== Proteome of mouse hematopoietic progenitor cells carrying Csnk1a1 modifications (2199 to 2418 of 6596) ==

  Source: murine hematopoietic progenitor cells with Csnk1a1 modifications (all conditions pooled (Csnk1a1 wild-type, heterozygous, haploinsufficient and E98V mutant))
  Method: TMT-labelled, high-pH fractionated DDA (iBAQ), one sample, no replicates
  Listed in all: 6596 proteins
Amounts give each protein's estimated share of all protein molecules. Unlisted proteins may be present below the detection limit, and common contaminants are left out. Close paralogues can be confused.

2199. Arl6ip6 (ADP-ribosylation factor-like protein 6-interacting protein 6): 35 ppm
2200. Gid8 (Glucose-induced degradation protein 8 homolog): 35 ppm
2201. Rraga/Rragb (Ras-related GTP-binding protein A): 35 ppm
2202. Rel (Proto-oncogene c-Rel): 35 ppm
2203. Thop1 (Thimet oligopeptidase): 35 ppm
2204. Srrm2 (Serine/arginine repetitive matrix protein 2): 35 ppm
2205. Xpot (Exportin-T): 34 ppm
2206. Ppp3ca (Protein phosphatase 3 catalytic subunit alpha): 34 ppm
2207. Sec23b (Protein transport protein Sec23B): 34 ppm
2208. Ehd3 (EH domain-containing protein 3): 34 ppm
2209. Mrpl44 (Large ribosomal subunit protein mL44): 34 ppm
2210. Dhrs7 (Dehydrogenase/reductase SDR family member 7): 34 ppm
2211. Mvp (Major vault protein): 34 ppm
2212. Rrp12 (RRP12-like protein): 34 ppm
2213. Sephs1 (Selenide, water dikinase 1): 34 ppm
2214. Ppp5c (Serine/threonine-protein phosphatase 5): 34 ppm
2215. Derl1 (Derlin-1): 34 ppm
2216. Sart1 (U4/U6.U5 tri-snRNP-associated protein 1): 34 ppm
2217. Nfyb (Nuclear transcription factor Y subunit beta): 34 ppm
2218. Lsm1 (U6 snRNA-associated Sm-like protein LSm1): 34 ppm
2219. Ninj1 (Ninjurin-1): 34 ppm
2220. Fmc1 (Protein FMC1 homolog): 34 ppm
2221. Surf6 (Surfeit locus protein 6): 34 ppm
2222. Aldh16a1 (Aldehyde dehydrogenase family 16 member A1): 34 ppm
2223. Drap1 (Dr1-associated corepressor): 34 ppm
2224. Slc25a10 (Mitochondrial dicarboxylate carrier): 34 ppm
2225. Cpne2 (Copine-2): 34 ppm
2226. Laptm5 (Lysosomal-associated transmembrane protein 5): 34 ppm
2227. Clptm1 (Putative lipid scramblase CLPTM1): 34 ppm
2228. Rbm26 (RNA-binding protein 26): 34 ppm
2229. Rcor2 (REST corepressor 2): 34 ppm
2230. Os9 (Protein OS-9): 34 ppm
2231. Rps19bp1 (Active regulator of SIRT1): 34 ppm
2232. Armc1 (Armadillo repeat-containing protein 1): 34 ppm
2233. Ppp2r5a (Serine/threonine-protein phosphatase 2A 56 kDa regulatory subunit alpha isoform): 34 ppm
2234. Tgfb1 (Transforming growth factor beta-1 proprotein): 34 ppm
2235. Ckb (Creatine kinase B-type): 33 ppm
2236. Sh3bp1 (SH3 domain-binding protein 1): 33 ppm
2237. Ap3b1 (AP-3 complex subunit beta-1): 33 ppm
2238. Cnpy4 (Protein canopy homolog 4): 33 ppm
2239. Surf1 (Surfeit locus protein 1): 33 ppm
2240. Ppp4c (Serine/threonine-protein phosphatase 4 catalytic subunit): 33 ppm
2241. Ptpn1 (Tyrosine-protein phosphatase non-receptor type 1): 33 ppm
2242. Ppih (Peptidyl-prolyl cis-trans isomerase H): 33 ppm
2243. Faf2 (FAS-associated factor 2): 33 ppm
2244. Clybl (Citramalyl-CoA lyase, mitochondrial): 33 ppm
2245. Siae (Sialate O-acetylesterase): 33 ppm
2246. Rnaseh2a (Ribonuclease H2 subunit A): 33 ppm
2247. Pcyox1 (Prenylcysteine oxidase 1): 33 ppm
2248. Pole3 (DNA polymerase epsilon subunit 3): 33 ppm
2249. Ppme1 (Protein phosphatase methylesterase 1): 33 ppm
2250. Pacc1 (Proton-activated chloride channel): 33 ppm
2251. Usp4 (Ubiquitin carboxyl-terminal hydrolase 4): 33 ppm
2252. Cxcr4 (C-X-C chemokine receptor type 4): 33 ppm
2253. Ppp1r12a (Protein phosphatase 1 regulatory subunit 12A): 33 ppm
2254. Trmt2a (tRNA (uracil-5-)-methyltransferase homolog A): 33 ppm
2255. Sqstm1 (Sequestosome-1): 33 ppm
2256. Mrpl47 (Large ribosomal subunit protein uL29m): 33 ppm
2257. Cstf1 (Cleavage stimulation factor subunit 1): 33 ppm
2258. Med22 (Mediator of RNA polymerase II transcription subunit 22): 33 ppm
2259. Acad8 (Isobutyryl-CoA dehydrogenase, mitochondrial): 33 ppm
2260. Cyba (Cytochrome b-245 light chain): 33 ppm
2261. Spr (Sepiapterin reductase): 33 ppm
2262. Ubl5 (Ubiquitin-like protein 5): 33 ppm
2263. Ash2l (Set1/Ash2 histone methyltransferase complex subunit ASH2): 33 ppm
2264. Rtn3 (Reticulon-3): 33 ppm
2265. Yars2 (Tyrosine--tRNA ligase, mitochondrial): 33 ppm
2266. Tmem109 (Voltage-gated monoatomic cation channel TMEM109): 33 ppm
2267. Ftsj3 (pre-rRNA 2'-O-ribose RNA methyltransferase FTSJ3): 33 ppm
2268. Arhgap15 (Rho GTPase-activating protein 15): 33 ppm
2269. Znf593 (Zinc finger protein 593): 32 ppm
2270. Serhl (Serine hydrolase-like protein): 32 ppm
2271. Cops7a (COP9 signalosome complex subunit 7a): 32 ppm
2272. Edc4 (Enhancer of mRNA-decapping protein 4): 32 ppm
2273. Abi1 (Abl interactor 1): 32 ppm
2274. Selenof (Selenoprotein F): 32 ppm
2275. Polr2j (DNA-directed RNA polymerase II subunit RPB11): 32 ppm
2276. Ermp1 (Endoplasmic reticulum metallopeptidase 1): 32 ppm
2277. Wdr75 (WD repeat-containing protein 75): 32 ppm
2278. Kif4 (Chromosome-associated kinesin KIF4): 32 ppm
2279. Sltm (SAFB-like transcription modulator): 32 ppm
2280. Tsc22d4 (TSC22 domain family protein 4): 32 ppm
2281. Pnkp (Bifunctional polynucleotide phosphatase/kinase): 32 ppm
2282. Exosc3 (Exosome complex component RRP40): 32 ppm
2283. Was (Actin nucleation-promoting factor WAS): 32 ppm
2284. Akap8 (A-kinase anchor protein 8): 32 ppm
2285. Gorasp2 (Golgi reassembly-stacking protein 2): 32 ppm
2286. Nqo2 (Ribosyldihydronicotinamide dehydrogenase [quinone]): 32 ppm
2287. Plaa (Phospholipase A-2-activating protein): 32 ppm
2288. Abcd1 (ATP-binding cassette sub-family D member 1): 32 ppm
2289. Mafg (Transcription factor MafG): 32 ppm
2290. Wbp11 (WW domain-binding protein 11): 32 ppm
2291. Hscb (Iron-sulfur cluster co-chaperone protein HscB): 32 ppm
2292. Pygb (Glycogen phosphorylase, brain form): 32 ppm
2293. Mrps33 (Small ribosomal subunit protein mS33): 32 ppm
2294. Pola2 (DNA polymerase alpha subunit B): 32 ppm
2295. Coa3 (Cytochrome c oxidase assembly factor 3 homolog, mitochondrial): 32 ppm
2296. Nfs1 (Cysteine desulfurase): 32 ppm
2297. Rela (Transcription factor p65): 32 ppm
2298. Rrp1 (Ribosomal RNA processing protein 1 homolog A): 32 ppm
2299. Runx3 (Runt-related transcription factor 3): 32 ppm
2300. Parn (Poly(A)-specific ribonuclease PARN): 32 ppm
2301. Srpra (Signal recognition particle receptor subunit alpha): 32 ppm
2302. Dhcr7 (7-dehydrocholesterol reductase): 32 ppm
2303. Acadsb (Short/branched chain specific acyl-CoA dehydrogenase, mitochondrial): 32 ppm
2304. Ap2a1 (AP-2 complex subunit alpha-1): 32 ppm
2305. Rbm4 (RNA-binding protein 4): 32 ppm
2306. Cryzl1 (Quinone oxidoreductase-like protein 1): 32 ppm
2307. Cers6 (Ceramide synthase 6): 32 ppm
2308. Ado (2-aminoethanethiol dioxygenase): 32 ppm
2309. Tars2 (Threonine--tRNA ligase, mitochondrial): 32 ppm
2310. Galk2 (N-acetylgalactosamine kinase): 32 ppm
2311. Fut8 (Alpha-(1,6)-fucosyltransferase): 31 ppm
2312. Nup160 (Nuclear pore complex protein Nup160): 31 ppm
2313. Sp100 (Nuclear autoantigen Sp-100): 31 ppm
2314. Asl (Argininosuccinate lyase): 31 ppm
2315. Slc7a1 (High affinity cationic amino acid transporter 1): 31 ppm
2316. Sp1 (Transcription factor Sp1): 31 ppm
2317. Ciapin1 (Anamorsin): 31 ppm
2318. Eif2b2 (Translation initiation factor eIF2B subunit beta): 31 ppm
2319. Ctcf (Transcriptional repressor CTCF): 31 ppm
2320. Rnf20 (E3 ubiquitin-protein ligase BRE1A): 31 ppm
2321. Cfdp1 (Craniofacial development protein 1): 31 ppm
2322. Sel1l (Protein sel-1 homolog 1): 31 ppm
2323. Eml2 (Echinoderm microtubule-associated protein-like 2): 31 ppm
2324. Flnc (Filamin-C): 31 ppm
2325. Hck (Tyrosine-protein kinase HCK): 31 ppm
2326. Mpp1 (55 kDa erythrocyte membrane protein): 31 ppm
2327. Akt1 (RAC-alpha serine/threonine-protein kinase): 31 ppm
2328. Pbrm1 (Protein polybromo-1): 31 ppm
2329. Morc3 (MORC family CW-type zinc finger protein 3): 31 ppm
2330. Ldlrap1 (Low density lipoprotein receptor adapter protein 1): 31 ppm
2331. Bcl2l13 (Bcl-2-like protein 13): 31 ppm
2332. Gnl2 (Nucleolar GTP-binding protein 2): 31 ppm
2333. Wdr82 (WD repeat-containing protein 82): 31 ppm
2334. Rabac1 (Prenylated Rab acceptor protein 1): 31 ppm
2335. Sympk (Symplekin): 31 ppm
2336. Ppp1r11 (E3 ubiquitin-protein ligase PPP1R11): 31 ppm
2337. Ap1g1 (AP-1 complex subunit gamma-1): 31 ppm
2338. Adgrg1 (Adhesion G-protein coupled receptor G1): 31 ppm
2339. Gns (N-acetylglucosamine-6-sulfatase): 31 ppm
2340. Prim2 (DNA primase large subunit): 31 ppm
2341. Mrpl20 (Large ribosomal subunit protein bL20m): 31 ppm
2342. Git2 (ARF GTPase-activating protein GIT2): 31 ppm
2343. Dnajc17 (DnaJ homolog subfamily C member 17): 31 ppm
2344. Wdr26 (WD repeat-containing protein 26): 31 ppm
2345. Gnas (Guanine nucleotide-binding protein G(s) subunit alpha isoforms XLas): 31 ppm
2346. Stat1 (Signal transducer and activator of transcription 1): 31 ppm
2347. Poglut2 (Protein O-glucosyltransferase 2): 31 ppm
2348. Pgp (Glycerol-3-phosphate phosphatase): 31 ppm
2349. Ugp2 (UTP--glucose-1-phosphate uridylyltransferase): 31 ppm
2350. Thoc6 (THO complex subunit 6 homolog): 31 ppm
2351. Phf6 (PHD finger protein 6): 31 ppm
2352. Kifc1 (Kinesin-like protein KIFC1): 31 ppm
2353. Dctn1 (Dynactin subunit 1): 31 ppm
2354. Emc4 (ER membrane protein complex subunit 4): 31 ppm
2355. Ptgs1 (Prostaglandin G/H synthase 1): 31 ppm
2356. Ufd1 (Ubiquitin recognition factor in ER-associated degradation protein 1): 30 ppm
2357. Ppp6r1 (Serine/threonine-protein phosphatase 6 regulatory subunit 1): 30 ppm
2358. Dcun1d5 (DCN1-like protein 5): 30 ppm
2359. Mrpl49 (Large ribosomal subunit protein mL49): 30 ppm
2360. Zbtb8os (Protein archease): 30 ppm
2361. Samhd1 (Deoxynucleoside triphosphate triphosphohydrolase SAMHD1): 30 ppm
2362. Pum1 (Pumilio homolog 1): 30 ppm
2363. Kdelr1/Kdelr2/Kdelr3 (ER lumen protein-retaining receptor 1): 30 ppm
2364. Fads1 (Acyl-CoA (8-3)-desaturase): 30 ppm
2365. Camk2g (Calcium/calmodulin-dependent protein kinase type II subunit gamma): 30 ppm
2366. Cux1 (Homeobox protein cut-like 1): 30 ppm
2367. Afg2a (ATPase family gene 2 protein homolog A): 30 ppm
2368. Ndufaf4 (NADH dehydrogenase [ubiquinone] 1 alpha subcomplex assembly factor 4): 30 ppm
2369. Kifc5b (Kinesin-like protein): 30 ppm
2370. Acap1 (Arf-GAP with coiled-coil, ANK repeat and PH domain-containing protein 1): 30 ppm
2371. Mrps24 (Small ribosomal subunit protein uS3m): 30 ppm
2372. Sptlc1 (Serine palmitoyltransferase 1): 30 ppm
2373. Aaas (Aladin): 30 ppm
2374. Larp4b (La-related protein 4B): 30 ppm
2375. Polr2d (DNA-directed RNA polymerase II subunit RPB4): 30 ppm
2376. Ogfr (Opioid growth factor receptor): 30 ppm
2377. Mzb1 (Marginal zone B- and B1-cell-specific protein): 30 ppm
2378. Eif1ad (Probable RNA-binding protein EIF1AD): 30 ppm
2379. Psmd10 (26S proteasome non-ATPase regulatory subunit 10): 30 ppm
2380. Asrgl1 (Isoaspartyl peptidase/L-asparaginase): 30 ppm
2381. Plod1 (Procollagen-lysine,2-oxoglutarate 5-dioxygenase 1): 30 ppm
2382. Eri1 (3'-5' exoribonuclease 1): 30 ppm
2383. Cds2 (Phosphatidate cytidylyltransferase 2): 30 ppm
2384. Exosc1 (Exosome complex component CSL4): 30 ppm
2385. Sf3b4 (Splicing factor 3B subunit 4): 30 ppm
2386. Lrrc40 (Leucine-rich repeat-containing protein 40): 30 ppm
2387. Naga (Alpha-N-acetylgalactosaminidase): 30 ppm
2388. Mrpl38 (Large ribosomal subunit protein mL38): 30 ppm
2389. Gadd45gip1 (Large ribosomal subunit protein mL64): 30 ppm
2390. Rab32 (Ras-related protein Rab-32): 30 ppm
2391. Prune1 (Exopolyphosphatase PRUNE1): 30 ppm
2392. C1d (Nuclear nucleic acid-binding protein C1D): 30 ppm
2393. Thumpd3 (tRNA (guanine(6)-N(2))-methyltransferase THUMP3): 30 ppm
2394. Bysl (Bystin): 30 ppm
2395. Pak1ip1 (p21-activated protein kinase-interacting protein 1): 30 ppm
2396. Rnf40 (E3 ubiquitin-protein ligase BRE1B): 30 ppm
2397. Asah1 (Acid ceramidase): 30 ppm
2398. Ube2h (Ubiquitin-conjugating enzyme E2 H): 30 ppm
2399. Arhgap17 (Rho GTPase-activating protein 17): 30 ppm
2400. Rbpms2 (RNA-binding protein with multiple splicing 2): 30 ppm
2401. Gpaa1 (GPI-anchor transamidase component GPAA1): 30 ppm
2402. Ndufa1 (NADH dehydrogenase [ubiquinone] 1 alpha subcomplex subunit 1): 30 ppm
2403. Gna13 (Guanine nucleotide-binding protein subunit alpha-13): 30 ppm
2404. Sms (Spermine synthase): 30 ppm
2405. Apoo (MICOS complex subunit Mic26): 30 ppm
2406. Irag2 (Inositol 1,4,5-triphosphate receptor associated 2): 30 ppm
2407. Mettl26 (Methyltransferase-like 26): 30 ppm
2408. Agpat5 (1-acyl-sn-glycerol-3-phosphate acyltransferase epsilon): 30 ppm
2409. Fam210a (Protein FAM210A): 30 ppm
2410. Utp18 (U3 small nucleolar RNA-associated protein 18 homolog): 30 ppm
2411. Cd72 (B-cell differentiation antigen CD72): 30 ppm
2412. Vav3 (Guanine nucleotide exchange factor VAV3): 30 ppm
2413. Carhsp1 (Calcium-regulated heat stable protein 1): 30 ppm
2414. Ttc27 (Tetratricopeptide repeat protein 27): 29 ppm
2415. Coro2a (Coronin-2A): 29 ppm
2416. Galns (N-acetylgalactosamine-6-sulfatase): 29 ppm
2417. Camk2d (Calcium/calmodulin-dependent protein kinase type II subunit delta): 29 ppm
2418. Pqbp1 (Polyglutamine-binding protein 1): 29 ppm